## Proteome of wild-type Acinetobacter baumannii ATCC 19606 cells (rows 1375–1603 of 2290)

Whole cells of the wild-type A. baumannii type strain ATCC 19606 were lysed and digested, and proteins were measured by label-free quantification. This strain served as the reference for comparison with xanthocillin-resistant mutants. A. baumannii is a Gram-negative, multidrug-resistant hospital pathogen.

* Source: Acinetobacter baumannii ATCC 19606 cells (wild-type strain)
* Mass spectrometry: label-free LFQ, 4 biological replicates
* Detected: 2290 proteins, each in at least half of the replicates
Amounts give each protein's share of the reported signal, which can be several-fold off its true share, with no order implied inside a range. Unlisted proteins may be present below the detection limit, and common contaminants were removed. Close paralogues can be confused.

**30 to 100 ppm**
aroC (Chorismate synthase); betI (HTH-type transcriptional regulator BetI); coaX (Type III pantothenate kinase); csy2 (CRISPR-associated protein, Csy2 family); czcA (Cation efflux system protein CzcA); dnaG (DNA primase); fdxA (Ferredoxin); fghA (S-formylglutathione hydrolase); gltS (Sodium/glutamate symporter); gltT (Probable proton/glutamate-aspartate symporter); greB (Transcription elongation factor GreB); hda (DnaA regulatory inactivator Hda); hemH (Ferrochelatase); HMPREF0010_00019 (Exonuclease); HMPREF0010_00045 (Mutator mutT protein); HMPREF0010_00081 (Putative beta-barrel assembly-enhancing protease); HMPREF0010_00111 (Spore Coat Protein U domain protein); HMPREF0010_00151 (ABC transporter, permease protein); HMPREF0010_00184 (Luciferase family oxidoreductase, FMN-dependent, PP_0088 family); HMPREF0010_00243 (AAA domain-containing protein); HMPREF0010_00290 (Beta-lactamase); HMPREF0010_00300 (DUF218 domain-containing protein); HMPREF0010_00305 (Iron-containing redox enzyme family protein); HMPREF0010_00331 (Sulfurtransferase complex subunit TusC); HMPREF0010_00345 (Putative nitrogen regulation protein NR(II)); HMPREF0010_00430 (Hydrolase_4 domain-containing protein); HMPREF0010_00465 (Transcriptional regulator, MarR family); HMPREF0010_00488 (Uncharacterized protein); HMPREF0010_00501 (Pyridine nucleotide-disulfide oxidoreductase).
HMPREF0010_00517 (Filamentous hemeagglutinin family domain protein); HMPREF0010_00562 (Cytosine-specific methyltransferase); HMPREF0010_00598 (Gram-negative pili assembly chaperone domain protein); HMPREF0010_00667 (Homoserine dehydrogenase); HMPREF0010_00673 (Putative chlorophyll synthesis pathway protein BchC); HMPREF0010_00678 (Acetoin:2,6-dichlorophenolindophenol oxidoreductase, alpha subunit); HMPREF0010_00681 (TENA/THI-4 family protein); HMPREF0010_00723 (AlcB domain-containing protein); HMPREF0010_00764 (Uncharacterized protein); HMPREF0010_00788 (Uncharacterized protein); HMPREF0010_00797 (Transcriptional regulator, TetR family); HMPREF0010_00819 (Transcriptional regulator, TetR family); HMPREF0010_00826 (Transcriptional regulator, AraC family); HMPREF0010_00844 (Penicillin-binding protein, transpeptidase domain protein); HMPREF0010_00870 (T5orf172 domain-containing protein); HMPREF0010_00976 (ABC transporter, substrate-binding protein, family 3); HMPREF0010_00996 (Surface antigen); HMPREF0010_01003 (DcaP-like protein); HMPREF0010_01006 (Transcriptional regulator, TetR family); HMPREF0010_01027 (IclR helix-turn-helix domain protein); HMPREF0010_01110 (Uncharacterized protein); HMPREF0010_01119 (Uncharacterized protein); HMPREF0010_01144 (Lipoprotein); HMPREF0010_01201 (Bacterial transferase hexapeptide repeat protein); HMPREF0010_01204 (Peptidase C13 family); HMPREF0010_01267 (Cold-shock DNA-binding domain protein); HMPREF0010_01334 (Tetratricopeptide repeat protein); HMPREF0010_01372 (Uncharacterized protein); HMPREF0010_01392 (Pyridoxal phosphate homeostasis protein).
HMPREF0010_01393 (Exonuclease SbcCD, C subunit); HMPREF0010_01438 (Uncharacterized protein); HMPREF0010_01466 (Thioesterase family protein); HMPREF0010_01529 (Hydrolase, alpha/beta domain protein); HMPREF0010_01539 (Uncharacterized protein); HMPREF0010_01556 (Ribosomal RNA small subunit methyltransferase D); HMPREF0010_01559 (DUF445 family protein); HMPREF0010_01579 (Uncharacterized protein); HMPREF0010_01639 (Transporter, small conductance mechanosensitive ion channel MscS family protein); HMPREF0010_01680 (Enoyl-CoA hydratase/isomerase family protein); HMPREF0010_01694 (ThiF family protein); HMPREF0010_01699 (DUF3298 domain-containing protein); HMPREF0010_01792 (TrkA N-terminal domain protein); HMPREF0010_01797 (DNA helicase); HMPREF0010_01801 (Uncharacterized protein); HMPREF0010_01845 (Heme chaperone HemW); HMPREF0010_01862 (Uncharacterized protein); HMPREF0010_01896 (NADH-ubiquinone/plastoquinone (Complex I) family protein); HMPREF0010_01913 (Tetratricopeptide repeat protein); HMPREF0010_01944 (Gly-zipper_YMGG domain-containing protein); HMPREF0010_01972 (Type I secretion outer membrane protein, TolC family); HMPREF0010_01978 (3,5-cyclic adenosine monophosphate phosphodiesterase CpdA); HMPREF0010_02003 (D12 class N6 adenine-specific DNA methyltransferase); HMPREF0010_02050 (Uncharacterized protein); HMPREF0010_02222 (Serine-type D-Ala-D-Ala carboxypeptidase); HMPREF0010_02231 (Transporter, dicarboxylate/amino acid:cation Na+/H+ symporter family protein); HMPREF0010_02261 (Uncharacterized protein); HMPREF0010_02342 (Ribosomal RNA small subunit methyltransferase E); HMPREF0010_02346 (Carboxymuconolactone decarboxylase family protein).
HMPREF0010_02440 (Pirin family protein); HMPREF0010_02463 (Endonuclease); HMPREF0010_02492 (Uncharacterized protein); HMPREF0010_02495 (Efflux transporter, RND family, MFP subunit); HMPREF0010_02668 (YcxB domain-containing protein); HMPREF0010_02676 (Uncharacterized protein); HMPREF0010_02682 (Uncharacterized protein); HMPREF0010_02690 (Dihydrolipoyl dehydrogenase); HMPREF0010_02711 (LemA family protein); HMPREF0010_02731 (PLD phosphodiesterase domain-containing protein); HMPREF0010_02800 (Putative toxin-antitoxin system, toxin component); HMPREF0010_02802 (Putative alkylphosphonate utilization operon protein PhnA); HMPREF0010_02809 (Response regulator receiver domain protein); HMPREF0010_02859 (Uncharacterized protein); HMPREF0010_02975 (Uncharacterized protein); HMPREF0010_03050 (Transcriptional regulator, GntR family); HMPREF0010_03205 (Transcriptional regulator, PadR family); HMPREF0010_03208 (Uncharacterized protein); HMPREF0010_03243 (SnoaL-like polyketide cyclase); HMPREF0010_03313 (DUF7673 domain-containing protein); HMPREF0010_03343 (Uncharacterized protein); HMPREF0010_03392 (START domain protein); HMPREF0010_03470 (Uncharacterized protein); HMPREF0010_03493 (TonB-dependent siderophore receptor); HMPREF0010_03523 (Transporter, small conductance mechanosensitive ion channel MscS family protein); HMPREF0010_03532 (ATPase/histidine kinase/DNA gyrase B/HSP90 domain protein); HMPREF0010_03556 (Uncharacterized protein); HMPREF0010_03649 (O-methyltransferase); HMPREF0010_03662 (Uncharacterized protein).
HMPREF0010_03736 (Uncharacterized protein); HMPREF0010_03747 (Initiator RepB protein); mazG (Protein MazG); mmsA (Methylmalonate-semialdehyde dehydrogenase (Acylating)); mmsB (3-hydroxyisobutyrate dehydrogenase); mrdA (Peptidoglycan D,D-transpeptidase MrdA); nudJ (Phosphatase NudJ); pdxA (4-hydroxythreonine-4-phosphate dehydrogenase); phoB (Phosphate regulon transcriptional regulatory protein PhoB); ppiC (Peptidylprolyl isomerase); pqqD (PqqA binding protein); purN (Phosphoribosylglycinamide formyltransferase); qseB (Transcriptional regulatory protein QseB); queH (Epoxyqueuosine reductase QueH); quiA (Quinate/shikimate dehydrogenase (Pyrroloquinoline-quinone)); rpmF (50S ribosomal protein L32); secE (Protein translocase subunit SecE); thiC (Phosphomethylpyrimidine synthase); thiM (Hydroxyethylthiazole kinase); trpF (N-(5-phosphoribosyl)anthranilate isomerase).

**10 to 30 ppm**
aroQ (3-dehydroquinate dehydratase); citN (Citrate transporter); cobT (Nicotinate-nucleotide--dimethylbenzimidazole phosphoribosyltransferase); ftsB (Cell division protein FtsB); hemA (Glutamyl-tRNA reductase); HMPREF0010_00027 (LysR substrate binding domain protein); HMPREF0010_00036 (Phenazine biosynthesis protein, PhzF family); HMPREF0010_00145 (Acetyltransferase, GNAT family); HMPREF0010_00216 (Lipoprotein); HMPREF0010_00264 (Uncharacterized protein); HMPREF0010_00295 (Acyl-CoA thioester hydrolase, YbgC/YbaW family); HMPREF0010_00326 (Transcriptional regulator, HxlR family); HMPREF0010_00335 (Uncharacterized protein); HMPREF0010_00341 (Uncharacterized protein); HMPREF0010_00377 (Uncharacterized protein); HMPREF0010_00417 (Uncharacterized protein); HMPREF0010_00510 (Acyl-CoA dehydrogenase, C-terminal domain protein); HMPREF0010_00579 (Uncharacterized protein); HMPREF0010_00647 (Transcriptional regulator, LysR family); HMPREF0010_00760 (Semialdehyde dehydrogenase, NAD binding domain protein); HMPREF0010_00838 (OsmC-like protein); HMPREF0010_00868 (DUF87 domain-containing protein); HMPREF0010_00871 (Uncharacterized protein).
HMPREF0010_00986 (Peptidase S24-like protein); HMPREF0010_01004 (Methyltransferase domain protein); HMPREF0010_01071 (SUFU domain-containing protein); HMPREF0010_01087 (L-serine dehydratase); HMPREF0010_01145 (SMI1_KNR4 domain-containing protein); HMPREF0010_01156 (Beta-lactamase class A catalytic domain-containing protein); HMPREF0010_01197 (FilE C-terminal domain-containing protein); HMPREF0010_01199 (Hydrolase, NUDIX family); HMPREF0010_01211 (Copper resistance protein B); HMPREF0010_01435 (Uncharacterized protein); HMPREF0010_01452 (DUF3304 domain-containing protein); HMPREF0010_01479 (Transcriptional regulator, IclR family, C-terminal domain protein); HMPREF0010_01558 (Uncharacterized protein); HMPREF0010_01574 (Uncharacterized protein); HMPREF0010_01672 (ComEA protein); HMPREF0010_01684 (Oxidoreductase, short chain dehydrogenase/reductase family protein); HMPREF0010_01748 (DUF2059 domain-containing protein); HMPREF0010_01758 (Sel1 repeat protein); HMPREF0010_01796 (RRM domain-containing protein); HMPREF0010_01835 (Glutathione S-transferase, N-terminal domain protein); HMPREF0010_01856 (Putative methyltransferase); HMPREF0010_01932 (Serine hydrolase family protein); HMPREF0010_01963 (Heme biosynthesis protein HemY).
HMPREF0010_02036 (Transglycosylase SLT domain protein); HMPREF0010_02084 (Reverse transcriptase domain-containing protein); HMPREF0010_02129 (AB hydrolase-1 domain-containing protein); HMPREF0010_02203 (Uncharacterized protein); HMPREF0010_02235 (Uncharacterized protein); HMPREF0010_02300 (Periplasmic binding protein); HMPREF0010_02382 (Uncharacterized protein); HMPREF0010_02425 (Site-specific recombinase, phage integrase family); HMPREF0010_02435 (Transcriptional regulator, GntR family); HMPREF0010_02512 (Putative ribosomal RNA large subunit methyltransferase A); HMPREF0010_02530 (O-antigen polymerase); HMPREF0010_02586 (Uncharacterized protein); HMPREF0010_02611 (Mutator mutT protein); HMPREF0010_02624 (Cys/Met metabolism PLP-dependent enzyme); HMPREF0010_02672 (UPF0761 membrane protein HMPREF0010_02672); HMPREF0010_02723 (Glucosamine inositolphosphorylceramide transferase 1 N-terminal domain-containing protein); HMPREF0010_02725 (Uncharacterized protein); HMPREF0010_02851 (PaaX-like protein); HMPREF0010_02958 (Abhydrolase_3 domain-containing protein); HMPREF0010_02978 (Putative phage protein, HK97 gp10 family); HMPREF0010_03112 (Uncharacterized protein); HMPREF0010_03140 (Glyceraldehyde-3-phosphate dehydrogenase); HMPREF0010_03219 (Polyketide cyclase/dehydrase).
HMPREF0010_03260 (Uncharacterized protein); HMPREF0010_03282 (Bacterial transferase hexapeptide repeat protein); HMPREF0010_03308 (Uncharacterized protein); HMPREF0010_03373 (Glutathione S-transferase, C-terminal domain protein); HMPREF0010_03454 (Rhodanese-like protein); HMPREF0010_03463 (Uncharacterized protein); HMPREF0010_03471 (PGAP1-like protein); HMPREF0010_03472 (Uncharacterized protein); HMPREF0010_03533 (Uncharacterized protein); HMPREF0010_03629 (Uncharacterized protein); HMPREF0010_03679 (Thiol:disulfide interchange protein); HMPREF0010_03706 (Phospholipase D domain protein); HMPREF0010_03725 (DUF1446 domain-containing protein); hutG (Formimidoylglutamase); ispF (2-C-methyl-D-erythritol 2,4-cyclodiphosphate synthase); nrdR (Transcriptional repressor NrdR); ogt (Methylated-DNA--protein-cysteine methyltransferase); paaJ (Phenylacetate-CoA oxygenase, PaaJ subunit); paaX (Phenylacetic acid degradation operon negative regulatory protein PaaX); pECR (Peroxisomal trans-2-enoyl-CoA reductase); prmC (Release factor glutamine methyltransferase); tadA (tRNA-specific adenosine deaminase); wrbA (NAD(P)H:quinone oxidoreductase, type IV).
yccS (TIGR01666 family membrane protein).